Protein content of human frontal cortex from control brains [1-247 of 1483]

Frontal cortex was taken at autopsy from people without a tauopathy, who served as controls in a study of globular glial tauopathy. Whole tissue was dissolved in urea and thiourea, digested with trypsin and quantified with isobaric iTRAQ tags.

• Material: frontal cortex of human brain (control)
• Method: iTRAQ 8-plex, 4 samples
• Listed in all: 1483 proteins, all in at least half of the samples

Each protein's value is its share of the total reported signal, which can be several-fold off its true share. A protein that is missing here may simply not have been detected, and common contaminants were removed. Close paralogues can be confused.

1. ACTB, Actin, cytoplasmic 1  31000 ppm
2. TUBB4B, Tubulin beta-4B chain  27000 ppm
3. TUBA4A, Tubulin alpha-4A chain  23000 ppm
4. HBA1, Hemoglobin subunit alpha  22000 ppm
5. SPTAN1, Spectrin alpha chain, non-erythrocytic 1  20000 ppm
6. GFAP, Glial fibrillary acidic protein  17000 ppm
7. SPTBN1, Spectrin beta chain, non-erythrocytic 1  14000 ppm
8. CKB, Creatine kinase B-type  13000 ppm
9. ALB, Albumin  13000 ppm
10. DPYSL2, Dihydropyrimidinase-related protein 2  12000 ppm
11. GAPDH, Glyceraldehyde-3-phosphate dehydrogenase  12000 ppm
12. PKM, Pyruvate kinase PKM  10000 ppm
13. GNAO1, Guanine nucleotide-binding protein G(o) subunit alpha  9200 ppm
14. NEFM, Neurofilament medium polypeptide  9100 ppm
15. ALDOC, Fructose-bisphosphate aldolase C  8900 ppm
16. HBB, Hemoglobin subunit beta  8400 ppm
17. ALDOA, Fructose-bisphosphate aldolase A  8300 ppm
18. TUBA1A, Tubulin alpha-1A chain  7900 ppm
19. NEFL, Neurofilament light polypeptide  7800 ppm
20. STXBP1, Syntaxin-binding protein 1  7500 ppm
21. PGK1, Phosphoglycerate kinase 1  7400 ppm
22. ATP5F1A, ATP synthase F(1) complex subunit alpha, mitochondrial  7300 ppm
23. HSPA8, Heat shock cognate 71 kDa protein  7200 ppm
24. SYN1, Synapsin-1  6600 ppm
25. CLTC, Clathrin heavy chain 1  6500 ppm
26. GNB1, Guanine nucleotide-binding protein G(I)/G(S)/G(T) subunit beta-1  6400 ppm
27. ATP5F1B, ATP synthase F(1) complex subunit beta, mitochondrial  6400 ppm
28. DNM1, Dynamin-1  6400 ppm
29. ATP1A3, Sodium/potassium-transporting ATPase subunit alpha-3  6200 ppm
30. NSF, Vesicle-fusing ATPase  6200 ppm
31. LDHB, L-lactate dehydrogenase B chain  6000 ppm
32. GLUD1/GLUD2, Glutamate dehydrogenase 1, mitochondrial  5800 ppm
33. CNP, 2',3'-cyclic-nucleotide 3'-phosphodiesterase  5800 ppm
34. PLEC, Plectin  5800 ppm
35. VIM, Vimentin  5600 ppm
36. ENO1, Alpha-enolase  5600 ppm
37. HSP90AA1, Heat shock protein HSP 90-alpha  5200 ppm
38. MDH1, Malate dehydrogenase, cytoplasmic  5200 ppm
39. UCHL1, Ubiquitin carboxyl-terminal hydrolase isozyme L1  5000 ppm
40. HK1, Hexokinase-1  5000 ppm
41. PEBP1, Phosphatidylethanolamine-binding protein 1  5000 ppm
42. MDH2, Malate dehydrogenase, mitochondrial  4900 ppm
43. MAP2, Microtubule-associated protein 2  4800 ppm
44. ATP6V1A, V-type proton ATPase catalytic subunit A  4500 ppm
45. CALM3/CALM2/CALM1, Calmodulin-3  4500 ppm
46. MAP1B, Microtubule-associated protein 1B  4400 ppm
47. PRDX1, Peroxiredoxin-1  4300 ppm
48. H2AC14/H2AC12/H2AJ/…, Histone H2A type 1-J  4200 ppm
49. INA, Alpha-internexin  4100 ppm
50. PRDX6, Peroxiredoxin-6  4000 ppm
51. TUBB3, Tubulin beta-3 chain  4000 ppm
52. YWHAG, 14-3-3 protein gamma  4000 ppm
53. ATP1A1, Sodium/potassium-transporting ATPase subunit alpha-1  3900 ppm
54. PRDX2, Peroxiredoxin-2  3800 ppm
55. SNCA, Alpha-synuclein  3800 ppm
56. TPI1, Triosephosphate isomerase  3800 ppm
57. ANXA6, Annexin A6  3800 ppm
58. TUBB2A, Tubulin beta-2A chain  3700 ppm
59. SYT1, Synaptotagmin-1  3600 ppm
60. CAMK2A, Calcium/calmodulin-dependent protein kinase type II subunit alpha  3500 ppm
61. CFL1, Cofilin-1  3400 ppm
62. NCAM1, Neural cell adhesion molecule 1  3400 ppm
63. GPI, Glucose-6-phosphate isomerase  3300 ppm
64. GDI1, Rab GDP dissociation inhibitor alpha  3300 ppm
65. LDHA, L-lactate dehydrogenase A chain  3300 ppm
66. YWHAE, 14-3-3 protein epsilon  3200 ppm
67. YWHAZ, 14-3-3 protein zeta/delta  3200 ppm
68. PPIA, Peptidyl-prolyl cis-trans isomerase A  3200 ppm
69. PYGB, Glycogen phosphorylase, brain form  3200 ppm
70. ACO2, Aconitate hydratase, mitochondrial  3100 ppm
71. TUBB4A, Tubulin beta-4A chain  3100 ppm
72. HSP90AB1, Heat shock protein HSP 90-beta  3100 ppm
73. GOT2, Aspartate aminotransferase, mitochondrial  3000 ppm
74. TPM3, Tropomyosin 3  3000 ppm
75. TUBB, Tubulin beta chain  3000 ppm
76. TPPP, Tubulin polymerization-promoting protein  3000 ppm
77. VSNL1, Visinin-like protein 1  2900 ppm
78. EPB41L3, Erythrocyte membrane protein band 4.1 like 3  2900 ppm
79. VCAN, Versican core protein  2800 ppm
80. PLP1, Myelin proteolipid protein  2700 ppm
81. ENO2, Gamma-enolase  2700 ppm
82. HSPD1, 60 kDa heat shock protein, mitochondrial  2700 ppm
83. BASP1, Brain acid soluble protein 1  2700 ppm
84. SOD1, Superoxide dismutase [Cu-Zn]  2600 ppm
85. ANK2, Ankyrin-2  2600 ppm
86. IDH2, Isocitrate dehydrogenase [NADP], mitochondrial  2600 ppm
87. PACSIN1, Protein kinase C and casein kinase substrate in neurons protein 1  2500 ppm
88. ATP6V1B2, V-type proton ATPase subunit B, brain isoform  2500 ppm
89. HSPA1B/HSPA1A, Heat shock 70 kDa protein 1B  2400 ppm
90. CKMT1A, Creatine kinase U-type, mitochondrial  2300 ppm
91. ARF1/ARF3, ADP-ribosylation factor 1  2300 ppm
92. CRMP1, Dihydropyrimidinase-related protein 1  2300 ppm
93. CBR1, Carbonyl reductase [NADPH] 1  2300 ppm
94. TNR, Tenascin-R  2300 ppm
95. DYNC1H1, Cytoplasmic dynein 1 heavy chain 1  2300 ppm
96. GOT1, Aspartate aminotransferase, cytoplasmic  2200 ppm
97. EEF1A1P5/EEF1A1, Putative elongation factor 1-alpha-like 3  2200 ppm
98. AP2B1, AP-2 complex subunit beta  2200 ppm
99. SEPTIN5, Septin-5  2200 ppm
100. SYN2, Synapsin-2  2200 ppm
101. THY1, Thy-1 membrane glycoprotein  2100 ppm
102. PHB1, Prohibitin 1  2100 ppm
103. ACTN1, Alpha-actinin-1  2100 ppm
104. CNTN1, Contactin-1  2100 ppm
105. DDAH1, N(G),N(G)-dimethylarginine dimethylaminohydrolase 1  2100 ppm
106. PGAM1, Phosphoglycerate mutase 1  2100 ppm
107. PARK7, Parkinson disease protein 7  2100 ppm
108. GLUL, Glutamine synthetase  2100 ppm
109. NFASC, Neurofascin  2000 ppm
110. SNAP25, Synaptosomal-associated protein 25  2000 ppm
111. STX1B, Syntaxin-1B  2000 ppm
112. MIF, Macrophage migration inhibitory factor  2000 ppm
113. GAP43, Neuromodulin  2000 ppm
114. SNAP91, Clathrin coat assembly protein AP180  1900 ppm
115. CRYAB, Alpha-crystallin B chain  1900 ppm
116. MAPT, Microtubule-associated protein tau  1900 ppm
117. SEPTIN11, Septin-11  1900 ppm
118. TKT, Transketolase  1900 ppm
119. ATP1B1, Sodium/potassium-transporting ATPase subunit beta-1  1800 ppm
120. UBA1, Ubiquitin-like modifier-activating enzyme 1  1700 ppm
121. CTSD, Cathepsin D  1700 ppm
122. SNCG, Gamma-synuclein  1700 ppm
123. SYP, Synaptophysin  1700 ppm
124. BCAN, Brevican core protein  1700 ppm
125. ATP6V1E1, V-type proton ATPase subunit E 1  1700 ppm
126. PRDX5, Peroxiredoxin-5, mitochondrial  1700 ppm
127. FSCN1, Fascin  1700 ppm
128. HSPA9, Stress-70 protein, mitochondrial  1700 ppm
129. VDAC1, Non-selective voltage-gated ion channel VDAC1  1700 ppm
130. SEPTIN7, Septin-7  1600 ppm
131. SH3GL2, Endophilin-A1  1600 ppm
132. AP2A2, AP-2 complex subunit alpha-2  1600 ppm
133. HSPE1, 10 kDa heat shock protein, mitochondrial  1600 ppm
134. STX1A, Syntaxin-1A  1600 ppm
135. ALDH2, Aldehyde dehydrogenase, mitochondrial  1600 ppm
136. CYCS, Cytochrome c  1600 ppm
137. PTPRZ1, Receptor-type tyrosine-protein phosphatase zeta  1600 ppm
138. NAPB, Beta-soluble NSF attachment protein  1600 ppm
139. SCRN1, Secernin-1  1600 ppm
140. HINT1, Adenosine 5'-monophosphoramidase HINT1  1600 ppm
141. ANXA5, Annexin A5  1500 ppm
142. VCP, Transitional endoplasmic reticulum ATPase  1500 ppm
143. SEPTIN3, Neuronal-specific septin-3  1500 ppm
144. MBP, Myelin basic protein  1500 ppm
145. AMPH, Amphiphysin  1500 ppm
146. DSTN, Destrin  1500 ppm
147. PCMT1, Protein-L-isoaspartate(D-aspartate) O-methyltransferase  1500 ppm
148. SLC1A2, Excitatory amino acid transporter 2  1500 ppm
149. NME2, Nucleoside diphosphate kinase B  1500 ppm
150. ATP5PO, ATP synthase peripheral stalk subunit OSCP, mitochondrial  1500 ppm
151. CRYM, Ketimine reductase mu-crystallin  1400 ppm
152. PSAT1, Phosphoserine aminotransferase  1400 ppm
153. TAGLN3, Transgelin-3  1400 ppm
154. CS, Citrate synthase, mitochondrial  1400 ppm
155. SLC25A6, ADP/ATP translocase 3  1400 ppm
156. FABP3, Fatty acid-binding protein, heart  1400 ppm
157. QDPR, Dihydropteridine reductase  1400 ppm
158. PPP2R1A, Serine/threonine-protein phosphatase 2A 65 kDa regulatory subunit A alpha isoform  1400 ppm
159. ALDH6A1, Methylmalonate-semialdehyde/malonate-semialdehyde dehydrogenase [acylating], mitochondrial  1400 ppm
160. YWHAH, 14-3-3 protein eta  1400 ppm
161. ATP6V0A1, V-type proton ATPase 116 kDa subunit a 1  1400 ppm
162. UBC, Polyubiquitin-C  1400 ppm
163. H2BC14/H2BC15/H2BC9/…, Histone H2B type 1-M  1300 ppm
164. ATP5PD, ATP synthase peripheral stalk subunit d, mitochondrial  1300 ppm
165. VDAC2, Non-selective voltage-gated ion channel VDAC2  1300 ppm
166. LGALS1, Galectin-1  1300 ppm
167. TUFM, Elongation factor Tu, mitochondrial  1300 ppm
168. DNM1L, Dynamin-1-like protein  1300 ppm
169. ATP5F1C, ATP synthase F(1) complex subunit gamma, mitochondrial  1300 ppm
170. IGSF8, Immunoglobulin superfamily member 8  1200 ppm
171. REEP5, Receptor expression-enhancing protein 5  1200 ppm
172. FTH1, Ferritin heavy chain  1200 ppm
173. SIRPA/SIRPB1, Tyrosine-protein phosphatase non-receptor type substrate 1  1200 ppm
174. HSPB1, Heat shock protein beta-1  1200 ppm
175. NPEPPS, Puromycin-sensitive aminopeptidase  1200 ppm
176. FTL, Ferritin light chain  1200 ppm
177. GDA, Guanine deaminase  1200 ppm
178. HSPA12A, Heat shock 70 kDa protein 12A  1200 ppm
179. GSN, Gelsolin  1200 ppm
180. PFKM, ATP-dependent 6-phosphofructokinase, muscle type  1200 ppm
181. SELENBP1, Methanethiol oxidase  1100 ppm
182. ATP1A2, Sodium/potassium-transporting ATPase subunit alpha-2  1100 ppm
183. ADD1, Alpha-adducin  1100 ppm
184. RAB3A, Ras-related protein Rab-3A  1100 ppm
185. MAPK1, Mitogen-activated protein kinase 1  1100 ppm
186. HSPA6/HSPA7, Heat shock 70 kDa protein 6  1100 ppm
187. TMOD2, Tropomodulin-2  1100 ppm
188. CCT2, T-complex protein 1 subunit beta  1100 ppm
189. VAMP2, Vesicle-associated membrane protein 2  1100 ppm
190. DYNLL2, Dynein light chain 2, cytoplasmic  1100 ppm
191. PPP3CA, Protein phosphatase 3 catalytic subunit alpha  1000 ppm
192. PHB2, Prohibitin-2  1000 ppm
193. CNDP2, Cytosolic non-specific dipeptidase  1000 ppm
194. SOD2, Superoxide dismutase [Mn], mitochondrial  1000 ppm
195. AP2S1, AP-2 complex subunit sigma  1000 ppm
196. COX5A, Cytochrome c oxidase subunit 5A, mitochondrial  1000 ppm
197. ABAT, 4-aminobutyrate aminotransferase, mitochondrial  1000 ppm
198. NCDN, Neurochondrin  1000 ppm
199. IDH3A, Isocitrate dehydrogenase [NAD] subunit alpha, mitochondrial  1000 ppm
200. ADD2, Beta-adducin  1000 ppm
201. CLTA, Clathrin light chain A  1000 ppm
202. HPRT1, Hypoxanthine-guanine phosphoribosyltransferase  1000 ppm
203. ST13/ST13P5/ST13P4, Hsc70-interacting protein  980 ppm
204. NEFH, Neurofilament heavy polypeptide  980 ppm
205. HP/HPR, Haptoglobin  970 ppm
206. PFN1, Profilin-1  960 ppm
207. MSN, Moesin  960 ppm
208. MAPRE3, Microtubule-associated protein RP/EB family member 3  950 ppm
209. TXN, Thioredoxin  940 ppm
210. GLO1, Lactoylglutathione lyase  940 ppm
211. S100B, Protein S100-B  940 ppm
212. ALDH9A1, 4-trimethylaminobutyraldehyde dehydrogenase  920 ppm
213. ATP5ME, ATP synthase F(0) complex subunit e, mitochondrial  910 ppm
214. GSTP1, Glutathione S-transferase P  910 ppm
215. PSAP, Prosaposin  910 ppm
216. RAN, GTP-binding nuclear protein Ran  900 ppm
217. HADHB, Trifunctional enzyme subunit beta, mitochondrial  900 ppm
218. CA2, Carbonic anhydrase 2  890 ppm
219. HPCAL1, Hippocalcin-like protein 1  880 ppm
220. FARSB, Phenylalanine--tRNA ligase beta subunit  880 ppm
221. CALR, Calreticulin  870 ppm
222. PALM, Paralemmin-1  870 ppm
223. GDI2, Rab GDP dissociation inhibitor beta  860 ppm
224. RAC1/RAC3/RAC2, Ras-related C3 botulinum toxin substrate 1  860 ppm
225. ALDH7A1, Alpha-aminoadipic semialdehyde dehydrogenase  860 ppm
226. UBE2V1, Ubiquitin-conjugating enzyme E2 variant 1  850 ppm
227. NAPG, Gamma-soluble NSF attachment protein  850 ppm
228. UQCRC1, Cytochrome b-c1 complex subunit 1, mitochondrial  840 ppm
229. UQCRFS1/UQCRFS1P1, Cytochrome b-c1 complex subunit Rieske, mitochondrial  840 ppm
230. ATP6V1G2, V-type proton ATPase subunit G 2  830 ppm
231. SERPINA1, Alpha-1-antitrypsin  830 ppm
232. EPB41L1, Band 4.1-like protein 1  830 ppm
233. HAPLN2, Hyaluronan and proteoglycan link protein 2  820 ppm
234. HNRNPA2B1, Heterogeneous nuclear ribonucleoproteins A2/B1  820 ppm
235. ATP6V0D1, V-type proton ATPase subunit d 1  810 ppm
236. PDIA3, Protein disulfide-isomerase A3  800 ppm
237. MAP6, Microtubule-associated protein 6  790 ppm
238. HBD, Hemoglobin subunit delta  790 ppm
239. TAGLN, Transgelin  790 ppm
240. PFN2, Profilin-2  790 ppm
241. MAP1A, Microtubule-associated protein 1A  780 ppm
242. AARS1, Alanine--tRNA ligase, cytoplasmic  780 ppm
243. RTN1, Reticulon-1  780 ppm
244. CCT6A, T-complex protein 1 subunit zeta  780 ppm
245. TCP1, T-complex protein 1 subunit alpha  770 ppm
246. PDHA1, Pyruvate dehydrogenase E1 component subunit alpha, somatic form, mitochondrial  770 ppm
247. MAOB, Amine oxidase [flavin-containing] B  770 ppm

The most abundant proteins are cytoskeletal (actin, tubulins, spectrins, neurofilaments), glycolytic enzymes and synaptic machinery such as dynamin-1, syntaxin-binding protein 1 and synapsin-1, as expected for grey matter. The astrocyte filament GFAP and the myelin enzyme CNP show the glial share of the tissue. Hemoglobin and albumin rank high because postmortem brain retains blood.